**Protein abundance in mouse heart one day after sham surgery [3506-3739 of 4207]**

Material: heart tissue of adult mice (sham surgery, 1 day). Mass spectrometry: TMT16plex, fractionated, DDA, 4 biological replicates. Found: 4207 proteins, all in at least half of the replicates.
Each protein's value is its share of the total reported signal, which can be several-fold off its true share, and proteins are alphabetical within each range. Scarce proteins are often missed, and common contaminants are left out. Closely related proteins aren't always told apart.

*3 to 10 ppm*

| gene name | name |
| --- | --- |
| Abcb6 | ATP-binding cassette sub-family B member 6 |
| Abcc4 | ATP-binding cassette sub-family C member 4 |
| Abhd14b | Putative protein-lysine deacylase ABHD14B |
| Acaca | Acetyl-CoA carboxylase 1 |
| Acot8 | Acyl-coenzyme A thioesterase 8 |
| Adam15 | Disintegrin and metalloproteinase domain-containing protein 15 |
| Adnp | Activity-dependent neuroprotector homeobox protein |
| Agfg1 | Arf-GAP domain and FG repeat-containing protein 1 |
| Ahsa2 | Activator of 90 kDa heat shock protein ATPase homolog 2 |
| Akr1b8 | Aldose reductase-related protein 2 |
| Ano6 | Anoctamin-6 |
| Apbb2 | Amyloid beta precursor protein binding family B member 2 |
| Apobr | Apolipoprotein B receptor |
| Arhgap31 | Rho GTPase-activating protein 31 |
| Arhgap35 | Rho GTPase-activating protein 35 |
| Arhgef10l | Rho guanine nucleotide exchange factor 10-like protein |
| Arih1 | E3 ubiquitin-protein ligase ARIH1 |
| Atrx | Transcriptional regulator ATRX |
| Babam2 | BRISC and BRCA1-A complex member 2 |
| Basp1 | Brain acid soluble protein 1 |
| Bcas3 | BCAS3 microtubule associated cell migration factor |
| Bnip3l | BCL2/adenovirus E1B 19 kDa protein-interacting protein 3-like |
| Bod1l | Biorientation of chromosomes in cell division protein 1-like 1 |
| C8g | Complement component C8 gamma chain |
| Camk2a | Calcium/calmodulin-dependent protein kinase type II subunit alpha |
| Camsap1 | Calmodulin-regulated spectrin-associated protein 1 |
| Capn7 | Calpain-7 |
| Capns1 | Calpain small subunit 1 |
| Ccdc12 | Coiled-coil domain-containing protein 12 |
| Ccdc167 | Coiled-coil domain-containing protein 167 |
| Ccn1 | CCN family member 1 |
| Cdkn2c | Cyclin-dependent kinase 4 inhibitor C |
| Cenpf | Centromere protein F |
| Cggbp1 | CGG triplet repeat-binding protein 1 |
| Chchd5 | Coiled-coil-helix-coiled-coil-helix domain-containing protein 5 |
| Chlsn | Cholesin |
| Ciao1 | Probable cytosolic iron-sulfur protein assembly protein CIAO1 |
| Cnp | 2',3'-cyclic-nucleotide 3'-phosphodiesterase |
| Cog4 | Conserved oligomeric Golgi complex subunit 4 |
| Copg2 | Coatomer subunit gamma-2 |
| Cpn1 | Carboxypeptidase N catalytic chain |
| Cpq | Carboxypeptidase Q |
| Cpsf3 | Cleavage and polyadenylation specificity factor subunit 3 |
| Crot | Peroxisomal carnitine O-octanoyltransferase |
| Csl | Citrate synthase |
| Cstf1 | Cleavage stimulation factor subunit 1 |
| Dab2ip | Disabled homolog 2-interacting protein |
| Dcaf11 | DDB1- and CUL4-associated factor 11 |
| Dgke | Diacylglycerol kinase epsilon |
| Dgkz | Diacylglycerol kinase zeta |
| Dhrs13 | Dehydrogenase/reductase SDR family member 13 |
| Dnajb5 | DnaJ homolog subfamily B member 5 |
| Dnajc2 | DnaJ homolog subfamily C member 2 |
| Dock7 | Dedicator of cytokinesis protein 7 |
| Dpf2 | Zinc finger protein ubi-d4 |
| Dtx3l | E3 ubiquitin-protein ligase DTX3L |
| Dvl3 | Segment polarity protein dishevelled homolog DVL-3 |
| Eepd1 | Endonuclease/exonuclease/phosphatase family domain-containing protein 1 |
| Efl1 | Elongation factor-like GTPase 1 |
| Eif2ak2 | Interferon-induced, double-stranded RNA-activated protein kinase |
| Eif3m | Eukaryotic translation initiation factor 3 subunit M |
| Eif4ebp1 | Eukaryotic translation initiation factor 4E-binding protein 1 |
| Epdr1 | Mammalian ependymin-related protein 1 |
| Ephb3 | Ephrin type-B receptor 3 |
| Ephb4 | Ephrin type-B receptor 4 |
| Epn3 | Epsin-3 |
| Exoc2 | Exocyst complex component 2 |
| Exosc6 | Exosome complex component MTR3 |
| Fadd | FAS-associated death domain protein |
| Farp1 | FERM, ARHGEF and pleckstrin domain-containing protein 1 |
| Fem1aa | Protein fem-1 homolog A-A |
| Fgd5 | FYVE, RhoGEF and PH domain-containing protein 5 |
| Fmo5 | Flavin-containing monooxygenase 5 |
| Fryl | FRY-like transcription coactivator |
| Fstl1 | Follistatin-related protein 1 |
| Gab2 | GRB2-associated-binding protein 2 |
| Gatad2a | Transcriptional repressor p66 alpha |
| Gipc1 | PDZ domain-containing protein GIPC1 |
| Gpat4 | Glycerol-3-phosphate acyltransferase 4 |
| Gpatch11 | G patch domain-containing protein 11 |
| Gpld1 | Phosphatidylinositol-glycan-specific phospholipase D |
| Grip2 | Glutamate receptor-interacting protein 2 |
| Grk2 | Beta-adrenergic receptor kinase 1 |
| Gsk3a | Glycogen synthase kinase-3 alpha |
| H1-2 | Histone H1.2 |
| Hdac6 | Protein deacetylase HDAC6 |
| Homer3 | Homer protein homolog 3 |
| Igkv5-39 | Immunoglobulin kappa variable 5-39 |
| Il6st | Interleukin-6 receptor subunit beta |
| Ipo4 | Importin-4 |
| Jpt2 | Jupiter microtubule associated homolog 2 |
| Kif13b | Kinesin family member 13B |
| Kti12 | Protein KTI12 homolog |
| Lcat | Phosphatidylcholine-sterol acyltransferase |
| Lrrc8c | Volume-regulated anion channel subunit LRRC8C |
| Luc7l2 | Putative RNA-binding protein Luc7-like 2 |
| Magi3 | Membrane-associated guanylate kinase, WW and PDZ domain-containing protein 3 |
| Man1a1 | Mannosyl-oligosaccharide 1,2-alpha-mannosidase IA |
| Man2a1 | Alpha-mannosidase 2 |
| Man2b1 | Lysosomal alpha-mannosidase |
| Map1b | Microtubule-associated protein 1B |
| Map4k3 | Mitogen-activated protein kinase kinase kinase kinase 3 |
| Mboat7 | Membrane-bound acylglycerophosphatidylinositol O-acyltransferase MBOAT7 |
| Mef2d | Myocyte-specific enhancer factor 2D |
| Metap1d | Methionine aminopeptidase 1D, mitochondrial |
| Mettl15 | 12S rRNA N(4)-cytidine methyltransferase METTL15 |
| Mettl17 | Ribosome assembly protein METTL17, mitochondrial |
| Mfap2 | Microfibrillar-associated protein 2 |
| Mical2 | [F-actin]-monooxygenase MICAL2 |
| Mink1 | Misshapen-like kinase 1 |
| Mkrn2 | E3 ubiquitin-protein ligase makorin-2 |
| Mocs1 | Molybdenum cofactor biosynthesis protein 1 |
| Msto1 | Protein misato homolog 1 |
| Mtr | Methionine synthase |
| Mtrf1 | Peptide chain release factor 1, mitochondrial |
| Mup3 | Major urinary protein 3 |
| Mustn1 | Musculoskeletal embryonic nuclear protein 1 |
| Myct1 | Myc target protein 1 |
| Myl7 | Myosin regulatory light chain 2, atrial isoform |
| Naa35 | N-alpha-acetyltransferase 35, NatC auxiliary subunit |
| Ncdn | Neurochondrin |
| Ncstn | Nicastrin |
| Ndrg4 | Protein NDRG4 |
| Nenf | Neudesin |
| Nfkb1 | Nuclear factor NF-kappa-B p105 subunit |
| Niban2 | Protein Niban 2 |
| Nmral1 | NmrA-like family domain-containing protein 1 |
| Nop56 | Nucleolar protein 56 |
| Nop58 | Nucleolar protein 58 |
| Nudt14 | Uridine diphosphate glucose pyrophosphatase NUDT14 |
| Nup54 | Nuclear pore complex protein Nup54 |
| Ogn | Mimecan |
| Osbpl6 | Oxysterol-binding protein-related protein 6 |
| Pafah1b3 | Platelet-activating factor acetylhydrolase IB subunit alpha1 |
| Parp12 | Protein mono-ADP-ribosyltransferase PARP12 |
| Pcolce | Procollagen C-endopeptidase enhancer 1 |
| Pdgfrb | Platelet-derived growth factor receptor beta |
| Pdlim7 | PDZ and LIM domain protein 7 |
| Pdp2 | [Pyruvate dehydrogenase [acetyl-transferring]]-phosphatase 2, mitochondrial |
| Pds5a | Sister chromatid cohesion protein PDS5 homolog A |
| Pdxdc1 | Pyridoxal-dependent decarboxylase domain-containing protein 1 |
| Pelo | Protein pelota homolog |
| Pex16 | Peroxisomal membrane protein PEX16 |
| Phf11 | PHD finger protein 11 |
| Pigt | GPI-anchor transamidase component PIGT |
| Pik3r4 | Phosphoinositide 3-kinase regulatory subunit 4 |
| Plxdc2 | Plexin domain-containing protein 2 |
| Polr2a | DNA-directed RNA polymerase II subunit RPB1 |
| Polr2g | DNA-directed RNA polymerase II subunit RPB7 |
| Polr2m | DNA-directed RNA polymerase II subunit GRINL1A |
| Popdc2 | Popeye domain-containing protein 2 |
| Ppm1j | Protein phosphatase 1J |
| Ppp1r10 | Serine/threonine-protein phosphatase 1 regulatory subunit 10 |
| Ppp6r2 | Serine/threonine-protein phosphatase 6 regulatory subunit 2 |
| Prkag1 | 5'-AMP-activated protein kinase subunit gamma-1 |
| Pyroxd1 | Pyridine nucleotide-disulfide oxidoreductase domain-containing protein 1 |
| Q8K207 | Uncharacterized protein C1orf21 homolog |
| Q91V76 | Ester hydrolase C11orf54 homolog |
| Qrich1 | Transcriptional regulator QRICH1 |
| Rap1gap2 | Rap1 GTPase-activating protein 2 |
| Rasa1 | RAS p21 protein activator 1 |
| Raver1 | Ribonucleoprotein PTB-binding 1 |
| Rbfa | Putative ribosome-binding factor A, mitochondrial |
| Rbm15 | RNA-binding protein 15 |
| Rbp7 | Retinoid-binding protein 7 |
| Rcc1l | RCC1-like G exchanging factor-like protein |
| Rel | Proto-oncogene c-Rel |
| Rmdn3 | Regulator of microtubule dynamics protein 3 |
| Rnmt | mRNA cap guanine-N(7) methyltransferase |
| Rps6ka4 | Ribosomal protein S6 kinase alpha-4 |
| Rpusd4 | Pseudouridylate synthase RPUSD4, mitochondrial |
| Rragc | Ras-related GTP-binding protein C |
| Scrn1 | Secernin-1 |
| Sdf2 | Stromal cell-derived factor 2 |
| Sec23b | Protein transport protein Sec23B |
| Selenok | Selenoprotein K |
| Selenos | Selenoprotein S |
| Sem1 | 26S proteasome complex subunit SEM1 |
| Serpinb1a | Leukocyte elastase inhibitor A |
| Sf3a2 | Splicing factor 3A subunit 2 |
| Sfxn1 | Sideroflexin-1 |
| Sgce | Epsilon-sarcoglycan |
| Shroom4 | Protein Shroom4 |
| Sidt2 | SID1 transmembrane family member 2 |
| Slc25a51 | Mitochondrial nicotinamide adenine dinucleotide transporter SLC25A51 |
| Slc7a6os | Probable RNA polymerase II nuclear localization protein SLC7A6OS |
| Slc9a1 | Sodium/hydrogen exchanger 1 |
| Slco3a1 | Solute carrier organic anion transporter family member 3A1 |
| Smchd1 | Structural maintenance of chromosomes flexible hinge domain-containing protein 1 |
| Smco1 | Single-pass membrane and coiled-coil domain-containing protein 1 |
| Smim12 | Small integral membrane protein 12 |
| Smyd5 | Protein-lysine N-trimethyltransferase SMYD5 |
| Snrk | SNF-related serine/threonine-protein kinase |
| Snupn | Snurportin-1 |
| Snx18 | Sorting nexin-18 |
| Srgap2 | SLIT-ROBO Rho GTPase-activating protein 2 |
| Srsf5 | Serine/arginine-rich splicing factor 5 |
| Stk38 | Serine/threonine-protein kinase 38 |
| Sts | Steryl-sulfatase |
| Stx5 | Syntaxin-5 |
| Tacc1 | Transforming acidic coiled-coil-containing protein 1 |
| Tatdn1 | Deoxyribonuclease TATDN1 |
| Thumpd1 | THUMP domain-containing protein 1 |
| Tmem30a | Cell cycle control protein 50A |
| Tmem38b | Trimeric intracellular cation channel type B |
| Tmub1 | Transmembrane and ubiquitin-like domain-containing protein 1 |
| Top2b | DNA topoisomerase 2-beta |
| Tor1aip2 | Torsin-1A-interacting protein 2 |
| Trappc10 | Trafficking protein particle complex subunit 10 |
| Trappc6b | Trafficking protein particle complex subunit 6B |
| Tssc4 | U5 small nuclear ribonucleoprotein TSSC4 |
| Ttc1 | Tetratricopeptide repeat protein 1 |
| Tubb1 | Tubulin beta-1 chain |
| U2surp | U2 snRNP-associated SURP motif-containing protein |
| Ube2v2 | Ubiquitin-conjugating enzyme E2 variant 2 |
| Ube4b | Ubiquitin conjugation factor E4 B |
| Ulk1 | Serine/threonine-protein kinase ULK1 |
| Upp1 | Uridine phosphorylase 1 |
| Uros | Uroporphyrinogen-III synthase |
| Ushbp1 | Harmonin-binding protein USHBP1 |
| Vkorc1 | Vitamin K epoxide reductase complex subunit 1 |
| Vps41 | Vacuolar protein sorting-associated protein 41 homolog |
| Wdfy1 | WD repeat and FYVE domain-containing protein 1 |
| Wdr11 | WD repeat-containing protein 11 |
| Wdr33 | pre-mRNA 3' end processing protein WDR33 |
| Wipf1 | WAS/WASL-interacting protein family member 1 |
| Wnk2 | Serine/threonine-protein kinase WNK2 |
| Xrn1 | 5'-3' exoribonuclease 1 |
| Yrdc | Threonylcarbamoyl-AMP synthase |
| Zc3h14 | Zinc finger CCCH domain-containing protein 14 |
| Zc3h15 | Zinc finger CCCH domain-containing protein 15 |
| Zc3h7b | Zinc finger CCCH type-containing 7B |
| Zc3hc1 | Zinc finger C3HC-type protein 1 |
| Zfand2b | AN1-type zinc finger protein 2B |